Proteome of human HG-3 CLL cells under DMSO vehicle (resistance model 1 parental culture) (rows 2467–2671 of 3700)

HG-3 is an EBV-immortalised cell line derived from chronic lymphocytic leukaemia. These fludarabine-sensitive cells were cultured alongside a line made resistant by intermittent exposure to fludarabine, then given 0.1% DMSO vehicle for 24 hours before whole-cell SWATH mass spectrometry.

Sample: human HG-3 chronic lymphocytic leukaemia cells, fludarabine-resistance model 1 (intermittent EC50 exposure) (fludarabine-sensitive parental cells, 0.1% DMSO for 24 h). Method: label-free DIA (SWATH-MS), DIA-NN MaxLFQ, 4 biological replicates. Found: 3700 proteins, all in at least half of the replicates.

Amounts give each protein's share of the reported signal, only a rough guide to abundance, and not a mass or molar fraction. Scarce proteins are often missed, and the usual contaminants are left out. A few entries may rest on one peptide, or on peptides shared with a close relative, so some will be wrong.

{"Symbol": "UCKL1", "Protein name": "Uridine-cytidine kinase-like 1", "Abundance (ppm)": 53}
{"Symbol": "NRBP1", "Protein name": "Nuclear receptor-binding protein", "Abundance (ppm)": 53}
{"Symbol": "IWS1", "Protein name": "Protein IWS1 homolog", "Abundance (ppm)": 53}
{"Symbol": "DHODH", "Protein name": "Dihydroorotate dehydrogenase (quinone), mitochondrial", "Abundance (ppm)": 53}
{"Symbol": "RTF2", "Protein name": "Replication termination factor 2", "Abundance (ppm)": 53}
{"Symbol": "NAA20", "Protein name": "N-alpha-acetyltransferase 20", "Abundance (ppm)": 53}
{"Symbol": "MOB2", "Protein name": "MOB kinase activator 2", "Abundance (ppm)": 53}
{"Symbol": "PAXBP1", "Protein name": "PAX3- and PAX7-binding protein 1", "Abundance (ppm)": 53}
{"Symbol": "GCFC2", "Protein name": "Intron Large complex component GCFC2", "Abundance (ppm)": 53}
{"Symbol": "NDE1", "Protein name": "Nuclear distribution protein nudE homolog 1", "Abundance (ppm)": 53}
{"Symbol": "EXOSC8", "Protein name": "Exosome complex component RRP43", "Abundance (ppm)": 53}
{"Symbol": "SH3BP1", "Protein name": "SH3 domain-binding protein 1", "Abundance (ppm)": 53}
{"Symbol": "CCDC86", "Protein name": "Coiled-coil domain-containing protein 86", "Abundance (ppm)": 53}
{"Symbol": "ENDOD1", "Protein name": "Endonuclease domain-containing 1 protein", "Abundance (ppm)": 53}
{"Symbol": "ITPK1", "Protein name": "Inositol-tetrakisphosphate 1-kinase", "Abundance (ppm)": 53}
{"Symbol": "TBK1", "Protein name": "Serine/threonine-protein kinase TBK1", "Abundance (ppm)": 53}
{"Symbol": "RBM4", "Protein name": "RNA-binding protein 4", "Abundance (ppm)": 53}
{"Symbol": "DCUN1D1", "Protein name": "DCN1-like protein 1", "Abundance (ppm)": 53}
{"Symbol": "TMX2", "Protein name": "Thioredoxin-related transmembrane protein 2", "Abundance (ppm)": 53}
{"Symbol": "NFU1", "Protein name": "NFU1 iron-sulfur cluster scaffold homolog, mitochondrial", "Abundance (ppm)": 53}
{"Symbol": "NGDN", "Protein name": "Neuroguidin", "Abundance (ppm)": 53}
{"Symbol": "DUSP12", "Protein name": "Dual specificity protein phosphatase 12", "Abundance (ppm)": 53}
{"Symbol": "SLK", "Protein name": "STE20-like serine/threonine-protein kinase", "Abundance (ppm)": 53}
{"Symbol": "ELP3", "Protein name": "Elongator complex protein 3", "Abundance (ppm)": 53}
{"Symbol": "THUMPD3", "Protein name": "tRNA (guanine(6)-N(2))-methyltransferase THUMP3", "Abundance (ppm)": 53}
{"Symbol": "HMGB1", "Protein name": "High mobility group protein B1", "Abundance (ppm)": 52}
{"Symbol": "ISCU", "Protein name": "Iron-sulfur cluster assembly enzyme ISCU", "Abundance (ppm)": 52}
{"Symbol": "GNS", "Protein name": "N-acetylglucosamine-6-sulfatase", "Abundance (ppm)": 52}
{"Symbol": "RNF114", "Protein name": "E3 ubiquitin-protein ligase RNF114", "Abundance (ppm)": 52}
{"Symbol": "PI4KA", "Protein name": "Phosphatidylinositol 4-kinase alpha", "Abundance (ppm)": 52}
{"Symbol": "GPSM3", "Protein name": "G-protein-signaling modulator 3", "Abundance (ppm)": 52}
{"Symbol": "GSKIP", "Protein name": "GSK3B-interacting protein", "Abundance (ppm)": 52}
{"Symbol": "GTPBP10", "Protein name": "GTP-binding protein 10", "Abundance (ppm)": 52}
{"Symbol": "DERA", "Protein name": "Deoxyribose-phosphate aldolase", "Abundance (ppm)": 52}
{"Symbol": "SCPEP1", "Protein name": "Retinoid-inducible serine carboxypeptidase", "Abundance (ppm)": 52}
{"Symbol": "ANAPC4", "Protein name": "Anaphase-promoting complex subunit 4", "Abundance (ppm)": 52}
{"Symbol": "NUDT16L1", "Protein name": "Tudor-interacting repair regulator protein", "Abundance (ppm)": 52}
{"Symbol": "RPS6KA1", "Protein name": "Ribosomal protein S6 kinase alpha-1", "Abundance (ppm)": 52}
{"Symbol": "FECH", "Protein name": "Ferrochelatase, mitochondrial", "Abundance (ppm)": 52}
{"Symbol": "ERCC2", "Protein name": "General transcription and DNA repair factor IIH helicase subunit XPD", "Abundance (ppm)": 52}
{"Symbol": "UPF2", "Protein name": "Regulator of nonsense transcripts 2", "Abundance (ppm)": 52}
{"Symbol": "CDC73", "Protein name": "Parafibromin", "Abundance (ppm)": 52}
{"Symbol": "POLR1B", "Protein name": "DNA-directed RNA polymerase I subunit RPA2", "Abundance (ppm)": 52}
{"Symbol": "TBC1D10C", "Protein name": "Carabin", "Abundance (ppm)": 52}
{"Symbol": "RAB5A", "Protein name": "Ras-related protein Rab-5A", "Abundance (ppm)": 52}
{"Symbol": "AUP1", "Protein name": "Lipid droplet-regulating VLDL assembly factor AUP1", "Abundance (ppm)": 52}
{"Symbol": "GIT2", "Protein name": "ARF GTPase-activating protein GIT2", "Abundance (ppm)": 51}
{"Symbol": "GGA2", "Protein name": "ADP-ribosylation factor-binding protein GGA2", "Abundance (ppm)": 51}
{"Symbol": "RNASEH2C", "Protein name": "Ribonuclease H2 subunit C", "Abundance (ppm)": 51}
{"Symbol": "SIPA1", "Protein name": "Signal-induced proliferation-associated protein 1", "Abundance (ppm)": 51}
{"Symbol": "NSUN5", "Protein name": "28S rRNA (cytosine-C(5))-methyltransferase", "Abundance (ppm)": 51}
{"Symbol": "AP1G2", "Protein name": "AP-1 complex subunit gamma-like 2", "Abundance (ppm)": 51}
{"Symbol": "KTI12", "Protein name": "Protein KTI12 homolog", "Abundance (ppm)": 51}
{"Symbol": "CUSTOS", "Protein name": "Protein CUSTOS", "Abundance (ppm)": 51}
{"Symbol": "HEXB", "Protein name": "Beta-hexosaminidase subunit beta", "Abundance (ppm)": 51}
{"Symbol": "RIC8A", "Protein name": "Chaperone Ric-8A", "Abundance (ppm)": 51}
{"Symbol": "MOB3A", "Protein name": "MOB kinase activator 3A", "Abundance (ppm)": 51}
{"Symbol": "BNIP1", "Protein name": "Vesicle transport protein SEC20", "Abundance (ppm)": 51}
{"Symbol": "UNC119B", "Protein name": "Protein unc-119 homolog B", "Abundance (ppm)": 51}
{"Symbol": "TNPO2", "Protein name": "Transportin-2", "Abundance (ppm)": 51}
{"Symbol": "NBEAL2", "Protein name": "Neurobeachin-like protein 2", "Abundance (ppm)": 51}
{"Symbol": "BCL2", "Protein name": "Apoptosis regulator Bcl-2", "Abundance (ppm)": 51}
{"Symbol": "SMPD4", "Protein name": "Sphingomyelin phosphodiesterase 4", "Abundance (ppm)": 51}
{"Symbol": "TRMT61A", "Protein name": "tRNA (adenine(58)-N(1))-methyltransferase catalytic subunit TRMT61A", "Abundance (ppm)": 51}
{"Symbol": "PPME1", "Protein name": "Protein phosphatase methylesterase 1", "Abundance (ppm)": 51}
{"Symbol": "STIM1", "Protein name": "Stromal interaction molecule 1", "Abundance (ppm)": 51}
{"Symbol": "WDR11", "Protein name": "WD repeat-containing protein 11", "Abundance (ppm)": 51}
{"Symbol": "CISD1", "Protein name": "CDGSH iron-sulfur domain-containing protein 1", "Abundance (ppm)": 51}
{"Symbol": "RASSF2", "Protein name": "Ras association domain-containing protein 2", "Abundance (ppm)": 51}
{"Symbol": "GPN1", "Protein name": "GPN-loop GTPase 1", "Abundance (ppm)": 51}
{"Symbol": "TTC28", "Protein name": "Tetratricopeptide repeat protein 28", "Abundance (ppm)": 50}
{"Symbol": "TBC1D10B", "Protein name": "TBC1 domain family member 10B", "Abundance (ppm)": 50}
{"Symbol": "HIBADH", "Protein name": "3-hydroxyisobutyrate dehydrogenase, mitochondrial", "Abundance (ppm)": 50}
{"Symbol": "YTHDC1", "Protein name": "YTH domain-containing protein 1", "Abundance (ppm)": 50}
{"Symbol": "NKRF", "Protein name": "NF-kappa-B-repressing factor", "Abundance (ppm)": 50}
{"Symbol": "ANAPC1", "Protein name": "Anaphase-promoting complex subunit 1", "Abundance (ppm)": 50}
{"Symbol": "MRPS7", "Protein name": "Small ribosomal subunit protein uS7m", "Abundance (ppm)": 50}
{"Symbol": "TNIP1", "Protein name": "TNFAIP3-interacting protein 1", "Abundance (ppm)": 50}
{"Symbol": "CMAS", "Protein name": "N-acylneuraminate cytidylyltransferase", "Abundance (ppm)": 50}
{"Symbol": "ITSN2", "Protein name": "Intersectin-2", "Abundance (ppm)": 50}
{"Symbol": "MTX1", "Protein name": "Metaxin-1", "Abundance (ppm)": 50}
{"Symbol": "UBE2V2", "Protein name": "Ubiquitin-conjugating enzyme E2 variant 2", "Abundance (ppm)": 50}
{"Symbol": "SPTLC2", "Protein name": "Serine palmitoyltransferase 2", "Abundance (ppm)": 50}
{"Symbol": "ZC3H4", "Protein name": "Zinc finger CCCH domain-containing protein 4", "Abundance (ppm)": 50}
{"Symbol": "MTX2", "Protein name": "Metaxin-2", "Abundance (ppm)": 50}
{"Symbol": "HIRIP3", "Protein name": "HIRA-interacting protein 3", "Abundance (ppm)": 50}
{"Symbol": "HDGFL2", "Protein name": "Hepatoma-derived growth factor-related protein 2", "Abundance (ppm)": 50}
{"Symbol": "CBLL1", "Protein name": "E3 ubiquitin-protein ligase Hakai", "Abundance (ppm)": 50}
{"Symbol": "ORC2", "Protein name": "Origin recognition complex subunit 2", "Abundance (ppm)": 49}
{"Symbol": "PARN", "Protein name": "Poly(A)-specific ribonuclease PARN", "Abundance (ppm)": 49}
{"Symbol": "NSMCE1", "Protein name": "Non-structural maintenance of chromosomes element 1 homolog", "Abundance (ppm)": 49}
{"Symbol": "INTS10", "Protein name": "Integrator complex subunit 10", "Abundance (ppm)": 49}
{"Symbol": "ARHGAP18", "Protein name": "Rho GTPase-activating protein 18", "Abundance (ppm)": 49}
{"Symbol": "POLR3C", "Protein name": "DNA-directed RNA polymerase III subunit RPC3", "Abundance (ppm)": 49}
{"Symbol": "RHOF", "Protein name": "Rho-related GTP-binding protein RhoF", "Abundance (ppm)": 49}
{"Symbol": "VPS16", "Protein name": "Vacuolar protein sorting-associated protein 16 homolog", "Abundance (ppm)": 49}
{"Symbol": "PITRM1", "Protein name": "Presequence protease, mitochondrial", "Abundance (ppm)": 49}
{"Symbol": "MPST", "Protein name": "3-mercaptopyruvate sulfurtransferase", "Abundance (ppm)": 49}
{"Symbol": "EIF2B5", "Protein name": "Translation initiation factor eIF2B subunit epsilon", "Abundance (ppm)": 49}
{"Symbol": "COX6C", "Protein name": "Cytochrome c oxidase subunit 6C", "Abundance (ppm)": 49}
{"Symbol": "BMS1", "Protein name": "Ribosome biogenesis protein BMS1 homolog", "Abundance (ppm)": 49}
{"Symbol": "RASA1", "Protein name": "Ras GTPase-activating protein 1", "Abundance (ppm)": 49}
{"Symbol": "DDX20", "Protein name": "Probable ATP-dependent RNA helicase DDX20", "Abundance (ppm)": 49}
{"Symbol": "AASDHPPT", "Protein name": "L-aminoadipate-semialdehyde dehydrogenase-phosphopantetheinyl transferase", "Abundance (ppm)": 49}
{"Symbol": "SAAL1", "Protein name": "Protein SAAL1", "Abundance (ppm)": 49}
{"Symbol": "CRLF3", "Protein name": "Cytokine receptor-like factor 3", "Abundance (ppm)": 49}
{"Symbol": "MED23", "Protein name": "Mediator of RNA polymerase II transcription subunit 23", "Abundance (ppm)": 49}
{"Symbol": "NXF1", "Protein name": "Nuclear RNA export factor 1", "Abundance (ppm)": 49}
{"Symbol": "BAZ1B", "Protein name": "Tyrosine-protein kinase BAZ1B", "Abundance (ppm)": 49}
{"Symbol": "GMPR2", "Protein name": "GMP reductase 2", "Abundance (ppm)": 49}
{"Symbol": "ISG15", "Protein name": "Ubiquitin-like protein ISG15", "Abundance (ppm)": 49}
{"Symbol": "PRKRA", "Protein name": "Interferon-inducible double-stranded RNA-dependent protein kinase activator A", "Abundance (ppm)": 49}
{"Symbol": "MRPL32", "Protein name": "Large ribosomal subunit protein bL32m", "Abundance (ppm)": 49}
{"Symbol": "SLAIN2", "Protein name": "SLAIN motif-containing protein 2", "Abundance (ppm)": 49}
{"Symbol": "UQCC6", "Protein name": "Ubiquinol-cytochrome c reductase complex assembly factor 6", "Abundance (ppm)": 49}
{"Symbol": "ADD1", "Protein name": "Alpha-adducin", "Abundance (ppm)": 49}
{"Symbol": "AARS2", "Protein name": "Alanine--tRNA ligase, mitochondrial", "Abundance (ppm)": 49}
{"Symbol": "PIH1D1", "Protein name": "PIH1 domain-containing protein 1", "Abundance (ppm)": 48}
{"Symbol": "CTDP1", "Protein name": "RNA polymerase II subunit A C-terminal domain phosphatase", "Abundance (ppm)": 48}
{"Symbol": "CRYZL1", "Protein name": "Quinone oxidoreductase-like protein 1", "Abundance (ppm)": 48}
{"Symbol": "MICAL1", "Protein name": "[F-actin]-monooxygenase MICAL1", "Abundance (ppm)": 48}
{"Symbol": "SPAG9", "Protein name": "C-Jun-amino-terminal kinase-interacting protein 4", "Abundance (ppm)": 48}
{"Symbol": "SRPK1", "Protein name": "SRSF protein kinase 1", "Abundance (ppm)": 48}
{"Symbol": "UBE4A", "Protein name": "Ubiquitin conjugation factor E4 A", "Abundance (ppm)": 48}
{"Symbol": "ECI2", "Protein name": "Enoyl-CoA delta isomerase 2", "Abundance (ppm)": 48}
{"Symbol": "SCYL2", "Protein name": "SCY1-like protein 2", "Abundance (ppm)": 48}
{"Symbol": "YARS2", "Protein name": "Tyrosine--tRNA ligase, mitochondrial", "Abundance (ppm)": 48}
{"Symbol": "TK1", "Protein name": "Thymidine kinase, cytosolic", "Abundance (ppm)": 48}
{"Symbol": "LCMT1", "Protein name": "Leucine carboxyl methyltransferase 1", "Abundance (ppm)": 48}
{"Symbol": "PIP5K1C", "Protein name": "Phosphatidylinositol 4-phosphate 5-kinase type-1 gamma", "Abundance (ppm)": 48}
{"Symbol": "GOLGA2", "Protein name": "Golgin subfamily A member 2", "Abundance (ppm)": 48}
{"Symbol": "FKBP15", "Protein name": "FK506-binding protein 15", "Abundance (ppm)": 48}
{"Symbol": "CTSB", "Protein name": "Cathepsin B", "Abundance (ppm)": 48}
{"Symbol": "NDUFAF7", "Protein name": "Protein arginine methyltransferase NDUFAF7, mitochondrial", "Abundance (ppm)": 47}
{"Symbol": "RABGEF1", "Protein name": "Rab5 GDP/GTP exchange factor", "Abundance (ppm)": 47}
{"Symbol": "INTS1", "Protein name": "Integrator complex subunit 1", "Abundance (ppm)": 47}
{"Symbol": "MESD", "Protein name": "LRP chaperone MESD", "Abundance (ppm)": 47}
{"Symbol": "CHD1", "Protein name": "Chromodomain-helicase-DNA-binding protein 1", "Abundance (ppm)": 47}
{"Symbol": "SHC1", "Protein name": "SHC-transforming protein 1", "Abundance (ppm)": 47}
{"Symbol": "NADSYN1", "Protein name": "Glutamine-dependent NAD(+) synthetase", "Abundance (ppm)": 47}
{"Symbol": "GON7", "Protein name": "EKC/KEOPS complex subunit GON7", "Abundance (ppm)": 47}
{"Symbol": "TFDP1", "Protein name": "Transcription factor Dp-1", "Abundance (ppm)": 47}
{"Symbol": "TRIM56", "Protein name": "E3 ubiquitin-protein ligase TRIM56", "Abundance (ppm)": 47}
{"Symbol": "WTAP", "Protein name": "Pre-mRNA-splicing regulator WTAP", "Abundance (ppm)": 47}
{"Symbol": "ACBD3", "Protein name": "Golgi resident protein GCP60", "Abundance (ppm)": 47}
{"Symbol": "MAP4K2", "Protein name": "Mitogen-activated protein kinase kinase kinase kinase 2", "Abundance (ppm)": 47}
{"Symbol": "LETMD1", "Protein name": "LETM1 domain-containing protein 1", "Abundance (ppm)": 47}
{"Symbol": "PAF1", "Protein name": "RNA polymerase II-associated factor 1 homolog", "Abundance (ppm)": 47}
{"Symbol": "HINT2", "Protein name": "Adenosine 5'-monophosphoramidase HINT2", "Abundance (ppm)": 47}
{"Symbol": "RRAS2", "Protein name": "Ras-related protein R-Ras2", "Abundance (ppm)": 47}
{"Symbol": "HDDC2", "Protein name": "5'-deoxynucleotidase HDDC2", "Abundance (ppm)": 47}
{"Symbol": "TIA1", "Protein name": "Cytotoxic granule associated RNA binding protein TIA1", "Abundance (ppm)": 47}
{"Symbol": "ALCAM", "Protein name": "CD166 antigen", "Abundance (ppm)": 46}
{"Symbol": "CDC40", "Protein name": "Pre-mRNA-processing factor 17", "Abundance (ppm)": 46}
{"Symbol": "MYCBP2", "Protein name": "E3 ubiquitin-protein ligase MYCBP2", "Abundance (ppm)": 46}
{"Symbol": "MFSD10", "Protein name": "Major facilitator superfamily domain-containing protein 10", "Abundance (ppm)": 46}
{"Symbol": "PPCS", "Protein name": "Phosphopantothenate--cysteine ligase", "Abundance (ppm)": 46}
{"Symbol": "ATP6AP1", "Protein name": "V-type proton ATPase subunit S1", "Abundance (ppm)": 46}
{"Symbol": "ENOPH1", "Protein name": "Enolase-phosphatase E1", "Abundance (ppm)": 46}
{"Symbol": "BRD4", "Protein name": "Bromodomain-containing protein 4", "Abundance (ppm)": 46}
{"Symbol": "THOC1", "Protein name": "THO complex subunit 1", "Abundance (ppm)": 46}
{"Symbol": "MRPS5", "Protein name": "Small ribosomal subunit protein uS5m", "Abundance (ppm)": 46}
{"Symbol": "HYPK", "Protein name": "Huntingtin-interacting protein K", "Abundance (ppm)": 46}
{"Symbol": "GTF3C1", "Protein name": "General transcription factor 3C polypeptide 1", "Abundance (ppm)": 46}
{"Symbol": "FHOD1", "Protein name": "FH1/FH2 domain-containing protein 1", "Abundance (ppm)": 46}
{"Symbol": "COMMD4", "Protein name": "COMM domain-containing protein 4", "Abundance (ppm)": 46}
{"Symbol": "PTPRCAP", "Protein name": "Protein tyrosine phosphatase receptor type C-associated protein", "Abundance (ppm)": 46}
{"Symbol": "ZDHHC13", "Protein name": "Palmitoyltransferase ZDHHC13", "Abundance (ppm)": 46}
{"Symbol": "ABHD16A", "Protein name": "Phosphatidylserine lipase ABHD16A", "Abundance (ppm)": 46}
{"Symbol": "SMARCC1", "Protein name": "SWI/SNF complex subunit SMARCC1", "Abundance (ppm)": 46}
{"Symbol": "RASSF5", "Protein name": "Ras association domain-containing protein 5", "Abundance (ppm)": 45}
{"Symbol": "APBB1IP", "Protein name": "Amyloid beta A4 precursor protein-binding family B member 1-interacting protein", "Abundance (ppm)": 45}
{"Symbol": "APTX", "Protein name": "Aprataxin", "Abundance (ppm)": 45}
{"Symbol": "PPP6R3", "Protein name": "Serine/threonine-protein phosphatase 6 regulatory subunit 3", "Abundance (ppm)": 45}
{"Symbol": "MIDEAS", "Protein name": "Mitotic deacetylase-associated SANT domain protein", "Abundance (ppm)": 45}
{"Symbol": "SUPV3L1", "Protein name": "ATP-dependent RNA helicase SUPV3L1, mitochondrial", "Abundance (ppm)": 45}
{"Symbol": "SUGP1", "Protein name": "SURP and G-patch domain-containing protein 1", "Abundance (ppm)": 45}
{"Symbol": "SEL1L", "Protein name": "Protein sel-1 homolog 1", "Abundance (ppm)": 45}
{"Symbol": "SPEN", "Protein name": "Msx2-interacting protein", "Abundance (ppm)": 45}
{"Symbol": "DBT", "Protein name": "Lipoamide acyltransferase component of branched-chain alpha-keto acid dehydrogenase complex, mitochondrial", "Abundance (ppm)": 45}
{"Symbol": "IGF2R", "Protein name": "Cation-independent mannose-6-phosphate receptor", "Abundance (ppm)": 45}
{"Symbol": "MDP1", "Protein name": "Magnesium-dependent phosphatase 1", "Abundance (ppm)": 45}
{"Symbol": "TMEM230", "Protein name": "Transmembrane protein 230", "Abundance (ppm)": 45}
{"Symbol": "ABRAXAS2", "Protein name": "BRISC complex subunit Abraxas 2", "Abundance (ppm)": 45}
{"Symbol": "UBE2G2", "Protein name": "Ubiquitin-conjugating enzyme E2 G2", "Abundance (ppm)": 45}
{"Symbol": "GNE", "Protein name": "Bifunctional UDP-N-acetylglucosamine 2-epimerase/N-acetylmannosamine kinase", "Abundance (ppm)": 45}
{"Symbol": "DCTD", "Protein name": "Deoxycytidylate deaminase", "Abundance (ppm)": 45}
{"Symbol": "BRCC3", "Protein name": "Lys-63-specific deubiquitinase BRCC36", "Abundance (ppm)": 45}
{"Symbol": "SDAD1", "Protein name": "Protein SDA1 homolog", "Abundance (ppm)": 45}
{"Symbol": "LPCAT4", "Protein name": "Lysophospholipid acyltransferase LPCAT4", "Abundance (ppm)": 45}
{"Symbol": "VPS4A", "Protein name": "Vacuolar protein sorting-associated protein 4A", "Abundance (ppm)": 45}
{"Symbol": "KIFBP", "Protein name": "KIF-binding protein", "Abundance (ppm)": 45}
{"Symbol": "GOLGA7", "Protein name": "Golgin subfamily A member 7", "Abundance (ppm)": 45}
{"Symbol": "GALNT7", "Protein name": "N-acetylgalactosaminyltransferase 7", "Abundance (ppm)": 45}
{"Symbol": "BID", "Protein name": "BH3-interacting domain death agonist", "Abundance (ppm)": 45}
{"Symbol": "MAP2K4", "Protein name": "Dual specificity mitogen-activated protein kinase kinase 4", "Abundance (ppm)": 45}
{"Symbol": "PIK3AP1", "Protein name": "Phosphoinositide 3-kinase adapter protein 1", "Abundance (ppm)": 45}
{"Symbol": "RPTOR", "Protein name": "Regulatory-associated protein of mTOR", "Abundance (ppm)": 45}
{"Symbol": "AATF", "Protein name": "Protein AATF", "Abundance (ppm)": 45}
{"Symbol": "ARIH1", "Protein name": "E3 ubiquitin-protein ligase ARIH1", "Abundance (ppm)": 44}
{"Symbol": "DNAJC17", "Protein name": "DnaJ homolog subfamily C member 17", "Abundance (ppm)": 44}
{"Symbol": "PHAX", "Protein name": "Phosphorylated adapter RNA export protein", "Abundance (ppm)": 44}
{"Symbol": "ATP13A1", "Protein name": "Endoplasmic reticulum transmembrane helix translocase", "Abundance (ppm)": 44}
{"Symbol": "PCM1", "Protein name": "Pericentriolar material 1 protein", "Abundance (ppm)": 44}
{"Symbol": "GATD1", "Protein name": "Glutamine amidotransferase-like class 1 domain-containing protein 1", "Abundance (ppm)": 44}